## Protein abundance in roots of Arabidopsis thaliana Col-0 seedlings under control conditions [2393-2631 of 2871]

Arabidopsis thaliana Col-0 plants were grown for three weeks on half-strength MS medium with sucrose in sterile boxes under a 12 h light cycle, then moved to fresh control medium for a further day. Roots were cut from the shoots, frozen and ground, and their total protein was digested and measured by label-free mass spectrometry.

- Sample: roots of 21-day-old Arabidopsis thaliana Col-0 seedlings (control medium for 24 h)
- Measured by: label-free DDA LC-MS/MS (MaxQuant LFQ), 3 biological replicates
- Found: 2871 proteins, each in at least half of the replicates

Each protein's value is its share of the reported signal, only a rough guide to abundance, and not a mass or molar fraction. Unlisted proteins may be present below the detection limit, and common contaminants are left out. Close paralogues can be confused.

rank	id	protein name	amount (ppm)	detected in
2393	At5g10290/At5g65240	Probable LRR receptor-like serine/threonine-protein kinase At5g10290	18	3/3
2394	ACA4	Calcium-transporting ATPase 4, plasma membrane-type	18	3/3
2395	CID4/CID3	Polyadenylate-binding protein-interacting protein 4	18	3/3
2396	AT4G33625	vacuole protein	17	3/3
2397	PPOX1	Protoporphyrinogen oxidase 1, chloroplastic	17	3/3
2398	ENDO1	Endonuclease 1	17	3/3
2399	GEM	GLABRA2 expression modulator	17	3/3
2400	CEN	Protein CENTRORADIALIS-like	17	2/3
2401	SIP2-1	Probable aquaporin SIP2-1	17	3/3
2402	AT3G11070.1	Outer membrane OMP85 family protein	17	3/3
2403	At3g58140	Phenylalanine--tRNA ligase, chloroplastic/mitochondrial	17	3/3
2404	DLD	D-lactate dehydrogenase [cytochrome], mitochondrial	17	3/3
2405	AKHSDH2	Bifunctional aspartokinase/homoserine dehydrogenase 2, chloroplastic	17	3/3
2406	At4g16180	transmembrane protein	17	3/3
2407	SEC15B	Exocyst complex component SEC15B	17	3/3
2408	At3g26760	NAD(P)-binding Rossmann-fold superfamily protein	17	3/3
2409	SEC6	Exocyst complex component SEC6	17	3/3
2410	ATR1	NADPH--cytochrome P450 reductase 1	17	3/3
2411	TRS120	Trafficking protein particle complex II-specific subunit 120 homolog	17	2/3
2412	AT1G28680	HXXXD-type acyl-transferase family protein	17	3/3
2413	At5g20400	2-oxoglutarate (2OG) and Fe(II)-dependent oxygenase superfamily protein	17	2/3
2414	AXS1	UDP-D-apiose/UDP-D-xylose synthase 1	17	2/3
2415	FLA13	Fasciclin-like arabinogalactan protein 13	17	2/3
2416	AT2G18050	histone H1-3	17	2/3
2417	At1g30700	Berberine bridge enzyme-like 8	17	2/3
2418	AT1G69340	appr-1-p processing enzyme family protein	17	3/3
2419	At2g20690	lumazine-binding family protein	17	3/3
2420	AT3G22950.2	ADP-ribosylation factor C1	17	3/3
2421	AP1M2	AP-1 complex subunit mu-2	17	3/3
2422	EPSIN2	Clathrin interactor EPSIN 2	17	2/3
2423	CLPR2	ATP-dependent Clp protease proteolytic subunit-related protein 2, chloroplastic	17	3/3
2424	CHS	Chalcone synthase	17	2/3
2425	At2g03820	nonsense-mediated mRNA decay NMD3 family protein	17	3/3
2426	UGT85A2	UDP-glycosyltransferase 85A2	17	3/3
2427	At1g68300	Adenine nucleotide alpha hydrolases-like superfamily protein	17	3/3
2428	RABC2A	Ras-related protein RABC2a	17	3/3
2429	SUN1	SUN domain-containing protein 1	17	3/3
2430	At5g38100	Probable S-adenosylmethionine-dependent methyltransferase At5g38100	17	3/3
2431	UGT74C1	UDP-glycosyltransferase 74C1	17	3/3
2432	DHDPS1/DHDPS2	4-hydroxy-tetrahydrodipicolinate synthase 1, chloroplastic	17	2/3
2433	PDCB4/At1g26450	PLASMODESMATA CALLOSE-BINDING PROTEIN 4	17	3/3
2434	AT3G28720	transmembrane protein	17	3/3
2435	CP29B	RNA-binding protein CP29B, chloroplastic	17	2/3
2436	RABF2B/RABF2A	Ras-related protein RABF2b	17	2/3
2437	AT5G47860.1	Gut esterase (DUF1350)	17	3/3
2438	At2g33845	Nucleic acid-binding%2C OB-fold-like protein	17	3/3
2439	At3g52470	Late embryogenesis abundant (LEA) hydroxyproline-rich glycoprotein family	17	3/3
2440	RPL13D	Large ribosomal subunit protein eL13x	16	2/3
2441	VIPP1	Membrane-associated protein VIPP1, chloroplastic	16	3/3
2442	TOPP8	Serine/threonine-protein phosphatase PP1 isozyme 8	16	2/3
2443	DXR	1-deoxy-D-xylulose 5-phosphate reductoisomerase, chloroplastic	16	3/3
2444	ABCB25	ABC transporter B family member 25, mitochondrial	16	3/3
2445	RDL2	Probable cysteine protease RDL2	16	2/3
2446	CGR2	Probable pectin methylesterase CGR2	16	3/3
2447	NUA	Nuclear-pore anchor	16	3/3
2448	GLIP2	GDSL esterase/lipase 2	16	2/3
2449	AAE17	Probable acyl-activating enzyme 17, peroxisomal	16	3/3
2450	DELTA-OAT	Ornithine aminotransferase, mitochondrial	16	3/3
2451	AT5G18420	CCR4-NOT transcription complex subunit	16	3/3
2452	CSN2	COP9 signalosome complex subunit 2	16	3/3
2453	SAE2	SUMO-activating enzyme subunit 2	16	2/3
2454	GSTU8	Glutathione S-transferase U8	16	3/3
2455	At3g05727	Defensin-like protein 204	16	3/3
2456	At1g80930	MIF4G domain-containing protein / MA3 domain-containing protein	16	3/3
2457	At1g80180	MAPK kinase substrate protein At1g80180	16	3/3
2458	PHT1-4	Inorganic phosphate transporter 1-4	16	2/3
2459	RH3	DEAD-box ATP-dependent RNA helicase 3, chloroplastic	16	3/3
2460	At2g20490	H/ACA ribonucleoprotein complex subunit 3-like protein	16	2/3
2461	AT5G08160	serine/threonine protein kinase 3	16	3/3
2462	At4g11860	FAM63A-like protein (DUF544)	16	3/3
2463	At5g56260	Putative 4-hydroxy-4-methyl-2-oxoglutarate aldolase 3	16	3/3
2464	WAT1	Protein WALLS ARE THIN 1	16	3/3
2465	SOT17	Cytosolic sulfotransferase 17	16	3/3
2466	CSN6A	COP9 signalosome complex subunit 6a	16	3/3
2467	HOS1	E3 ubiquitin-protein ligase HOS1	16	3/3
2468	CSN7	COP9 signalosome complex subunit 7	16	3/3
2469	DAAT	D-amino-acid transaminase, chloroplastic	16	3/3
2470	GSTU26	Glutathione S-transferase U26	16	2/3
2471	EARLI1/At4g12500/At4g12490	Lipid transfer protein EARLI 1	16	2/3
2472	HISN7	Bifunctional phosphatase IMPL2, chloroplastic	16	3/3
2473	SPT16	FACT complex subunit SPT16	16	3/3
2474	PAF2	Proteasome subunit alpha type-1-B	16	2/3
2475	GRXS15	Monothiol glutaredoxin-S15, mitochondrial	16	2/3
2476	PMRT15	Protein arginine N-methyltransferase 1.5	16	3/3
2477	MBD11	Methyl-CpG-binding domain-containing protein 11	16	2/3
2478	ALY3	THO complex subunit 4C	16	2/3
2479	LAP3	Leucine aminopeptidase 3, chloroplastic	16	3/3
2480	AT5G17170.1	rubredoxin family protein	16	3/3
2481	AT3G59500	Integral membrane HRF1 family protein	16	3/3
2482	UMK3	UMP-CMP kinase 3	16	2/3
2483	AHL1/AHL2	AT-hook motif nuclear-localized protein 1	16	3/3
2484	ICDH	Peroxisomal isocitrate dehydrogenase [NADP]	16	3/3
2485	At5g27410	Branched-chain-amino-acid aminotransferase-like protein 2	16	3/3
2486	At1g71500	Rieske (2Fe-2S) domain-containing protein	16	3/3
2487	UGT89B1	Flavonol 3-O-glucosyltransferase UGT89B1	16	3/3
2488	At5g13200	GEM-like protein 5	16	3/3
2489	PDS	15-cis-phytoene desaturase, chloroplastic/chromoplastic	15	3/3
2490	TUBA1	Tubulin alpha-1 chain	15	2/3
2491	TUBG2/TUBG1	Tubulin gamma-2 chain	15	3/3
2492	AT1G65540.3	LETM1-like protein	15	3/3
2493	PAP17	Purple acid phosphatase 17	15	3/3
2494	GYRBC/GYRBM	DNA gyrase subunit B, chloroplastic	15	2/3
2495	RCCR	Red chlorophyll catabolite reductase, chloroplastic	15	3/3
2496	CYP71B37	Cytochrome P450 71B37	15	3/3
2497	TTL	Uric acid degradation bifunctional protein TTL	15	3/3
2498	At3g51980	ARM repeat superfamily protein	15	3/3
2499	At3g46220	E3 UFM1-protein ligase 1 homolog	15	3/3
2500	MES1	Methylesterase 1	15	2/3
2501	STKL1	Transcription factor STKL1	15	3/3
2502	VPS2.1	Vacuolar protein sorting-associated protein 2 homolog 1	15	3/3
2503	ACX2	Acyl-coenzyme A oxidase 2, peroxisomal	15	3/3
2504	RPL5	Large ribosomal subunit protein uL5c	15	3/3
2505	ABCB28	ABC transporter B family member 28	15	3/3
2506	FTSZ1	Cell division protein FtsZ homolog 1, chloroplastic	15	3/3
2507	AAC3	ADP,ATP carrier protein 3, mitochondrial	15	3/3
2508	At1g53070	Lectin-like protein At1g53070	15	3/3
2509	UGT72E1	UDP-glycosyltransferase 72E1	15	3/3
2510	TIM8	Mitochondrial import inner membrane translocase subunit TIM8	15	2/3
2511	IBR3	Probable acyl-CoA dehydrogenase IBR3	15	2/3
2512	At1g71950	Proteinase inhibitor%2C propeptide	15	2/3
2513	RDL5/RDL4	Probable cysteine protease RDL5	15	3/3
2514	PETs	Polyprotein of EF-Ts, chloroplastic	15	3/3
2515	LRX4	Leucine-rich repeat extensin-like protein 4	15	3/3
2516	NUP98A	Nuclear pore complex protein NUP98A	15	3/3
2517	ABCC14	ABC transporter C family member 14	15	2/3
2518	EIF4E1	Eukaryotic translation initiation factor 4E-1	15	3/3
2519	SEC13B	Protein transport protein SEC13 homolog B	15	3/3
2520	DRG1/DRG2	Developmentally-regulated G-protein 1	15	3/3
2521	STY46	Serine/threonine-protein kinase STY46	15	3/3
2522	At4g29490	Metallopeptidase M24 family protein	15	3/3
2523	At4g02530	Thylakoid lumenal 16.5 kDa protein, chloroplastic	15	3/3
2524	PDX12	Pyridoxal 5'-phosphate synthase-like subunit PDX1.2	15	3/3
2525	MSSP2	Monosaccharide-sensing protein 2	15	3/3
2526	NIFU4	NifU-like protein 4, mitochondrial	14	3/3
2527	MEFG2/MEFG1	Elongation factor G-2, mitochondrial	14	3/3
2528	At4g35850	Pentatricopeptide repeat-containing protein At4g35850, mitochondrial	14	3/3
2529	At5g59530	1-aminocyclopropane-1-carboxylate oxidase homolog 11	14	2/3
2530	At1g55090	Glutamine-dependent NAD(+) synthetase	14	3/3
2531	ASA1	Anthranilate synthase alpha subunit 1, chloroplastic	14	3/3
2532	GLDH	L-galactono-1,4-lactone dehydrogenase, mitochondrial	14	2/3
2533	PLC9	Phosphoinositide phospholipase C 9	14	3/3
2534	PPCS1	Phosphopantothenate--cysteine ligase 1	14	3/3
2535	At1g16210	coiled-coil protein	14	3/3
2536	At5g24760	Alcohol dehydrogenase-like 6	14	2/3
2537	ISPF	2-C-methyl-D-erythritol 2,4-cyclodiphosphate synthase, chloroplastic	14	3/3
2538	TPR2	Topless-related protein 2	14	3/3
2539	CPN60B1	Chaperonin 60 subunit beta 1, chloroplastic	14	2/3
2540	At5g23400	Leucine-rich repeat (LRR) family protein	14	3/3
2541	RAD52-2	DNA repair RAD52-like protein 2, chloroplastic	14	3/3
2542	AAE7	Acetate/butyrate--CoA ligase AAE7, peroxisomal	14	2/3
2543	CSY2	Citrate synthase 2, peroxisomal	14	3/3
2544	AT2G16460	coiled-coil 90B-like protein (DUF1640)	14	3/3
2545	PSL4	Glucosidase 2 subunit beta	14	3/3
2546	AT1G53760	K+-H+ exchange-like protein	14	3/3
2547	PGLP2	Phosphoglycolate phosphatase 2	14	3/3
2548	At2g32600	hydroxyproline-rich glycoprotein family protein	14	2/3
2549	gpmA1	2,3-bisphosphoglycerate-dependent phosphoglycerate mutase 1	14	3/3
2550	UGD3	UDP-glucose 6-dehydrogenase 3	14	3/3
2551	AT1G64370.1	filaggrin-like protein	14	2/3
2552	LRX6	Leucine-rich repeat extensin-like protein 6	14	3/3
2553	FPGS1	Folylpolyglutamate synthase	14	3/3
2554	At1g08370	mRNA-decapping enzyme-like protein	14	3/3
2555	At1g27150	Tetratricopeptide repeat (TPR)-like superfamily protein	14	3/3
2556	At3g21140	Pyridoxamine 5-phosphate oxidase family protein	14	2/3
2557	At5g48020	2-oxoglutarate (2OG) and Fe(II)-dependent oxygenase superfamily protein	14	3/3
2558	HISN5A/HISN5B	Imidazoleglycerol-phosphate dehydratase 1, chloroplastic	14	2/3
2559	At5g55860	WEB family protein At5g55860	14	3/3
2560	HEN2	DExH-box ATP-dependent RNA helicase DExH10	14	3/3
2561	SSL6	Protein STRICTOSIDINE SYNTHASE-LIKE 6	14	3/3
2562	B''BETA/B''GAMMA	Serine/threonine protein phosphatase 2A regulatory subunit B''beta	14	3/3
2563	PORB/PORA	Protochlorophyllide reductase B, chloroplastic	13	3/3
2564	HP30-2	Chloroplastic import inner membrane translocase subunit HP30-2	13	3/3
2565	AT2G43780	cytochrome oxidase assembly protein	13	2/3
2566	VPS35B	Vacuolar protein sorting-associated protein 35B	13	2/3
2567	At1g60730	Probable aldo-keto reductase 5	13	2/3
2568	CBL9	Calcineurin B-like protein 9	13	3/3
2569	GRV2	DnaJ homolog subfamily C GRV2	13	3/3
2570	SQD2	Sulfoquinovosyl transferase SQD2	13	3/3
2571	FTIP4/FTIP3	FT-interacting protein 4	13	2/3
2572	At1g30760	Monolignol oxidoreductase AtBBE-like 13	13	3/3
2573	At1g27530	Ubiquitin-fold modifier-conjugating enzyme 1	13	2/3
2574	AT1G29370	RNA polymerase II degradation factor-like protein (DUF1296)	13	2/3
2575	PFD3	Prefoldin subunit 3	13	2/3
2576	SGR6	Protein SHOOT GRAVITROPISM 6	13	3/3
2577	IMP1B	Mitochondrial ATP-independent inner membrane protease subunit 2	13	2/3
2578	SRPP	Protein SEED AND ROOT HAIR PROTECTIVE PROTEIN	13	3/3
2579	AT4G21660	proline-rich spliceosome-associated (PSP) family protein	13	3/3
2580	At5g34940	Heparanase-like protein 3	13	2/3
2581	MLP423	MLP-like protein 423	13	3/3
2582	TIC55	Protein TIC 55, chloroplastic	13	2/3
2583	AT5G11700	ephrin type-B receptor	13	3/3
2584	CYP81F4	Cytochrome P450 81F4	13	2/3
2585	At1g55890	Small ribosomal subunit protein mS78 (rPPR3a)	13	2/3
2586	EML3	Protein EMSY-LIKE 3	13	3/3
2587	AT3G54200.1	Late embryogenesis abundant (LEA) hydroxyproline-rich glycoprotein family	13	3/3
2588	PUX2	Plant UBX domain-containing protein 2	13	3/3
2589	AT4G23620	Ribosomal protein L25/Gln-tRNA synthetase%2C anti-codon-binding domain-containing protein	13	3/3
2590	SE	Serrate RNA effector molecule	13	3/3
2591	At1g10580	Transducin/WD40 repeat-like superfamily protein	13	2/3
2592	CDC48D	Cell division control protein 48 homolog D	13	2/3
2593	AT5G09620	Octicosapeptide/Phox/Bem1p family protein	13	2/3
2594	HEMC	Porphobilinogen deaminase, chloroplastic	12	3/3
2595	NUP205	Nuclear pore complex protein NUP205	12	3/3
2596	NUP133	Nuclear pore complex protein NUP133	12	3/3
2597	PDR2	Probable manganese-transporting ATPase PDR2	12	3/3
2598	EDS1	Protein EDS1	12	2/3
2599	At5g18470	Curculin-like (mannose-binding) lectin family protein	12	3/3
2600	PME44/PME32	Probable pectinesterase/pectinesterase inhibitor 44	12	3/3
2601	At2g47970	NPL4-like protein 2	12	3/3
2602	At2g33840	Tyrosine--tRNA ligase 1, cytoplasmic	12	3/3
2603	ABCI8	Iron-sulfur cluster assembly SufBD family protein ABCI8, chloroplastic	12	3/3
2604	TOPP3/TOPP9	Serine/threonine-protein phosphatase PP1 isozyme 3	12	3/3
2605	APF2	Aspartyl protease family protein 2	12	2/3
2606	UGE4	UDP-glucose 4-epimerase 4	12	3/3
2607	AT3G07300	NagB/RpiA/CoA transferase-like superfamily protein	12	2/3
2608	At5g51010	Rubredoxin-like superfamily protein	12	2/3
2609	YLS8	Thioredoxin-like protein YLS8	12	3/3
2610	PDP3	PWWP domain-containing protein 3	12	3/3
2611	AT3G47590	alpha/beta-Hydrolases superfamily protein	12	2/3
2612	NSP5	Thiohydroximate-O-sulfate sulfur/sulfate-lyase (nitrile-forming) NSP5	12	3/3
2613	CAR11	Protein C2-DOMAIN ABA-RELATED 11	12	3/3
2614	GSTU5	Glutathione S-transferase U5	12	3/3
2615	PMK	Phosphomevalonate kinase, peroxisomal	12	3/3
2616	DPL1	Sphingosine-1-phosphate lyase	12	3/3
2617	AT2G26780	ARM repeat superfamily protein	12	3/3
2618	UEV1D	Ubiquitin-conjugating enzyme E2 variant 1D	12	2/3
2619	RTM2	Protein RESTRICTED TEV MOVEMENT 2	12	2/3
2620	AT5G51220	ubiquinol-cytochrome C chaperone family protein	12	3/3
2621	KAI2	Probable esterase KAI2	12	3/3
2622	DGR1	Protein DUF642 L-GALACTONO-1,4-LACTONE-RESPONSIVE GENE 1	12	2/3
2623	NCBP	Eukaryotic translation initiation factor NCBP	12	3/3
2624	At2g44640	TRIGALACTOSYLDIACYLGLYCEROL-like protein	12	3/3
2625	SDC	Serine decarboxylase	12	2/3
2626	At3g20380	TRAF-like family protein	12	2/3
2627	At1g77550	tubulin-tyrosine ligase	12	3/3
2628	LHCB4.3	Chlorophyll a-b binding protein CP29.3, chloroplastic	12	3/3
2629	UGT76C2	UDP-glycosyltransferase 76C2	12	3/3
2630	PER33	Peroxidase 33	12	2/3
2631	CHR11/CHR17	ISWI chromatin-remodeling complex ATPase CHR11	12	3/3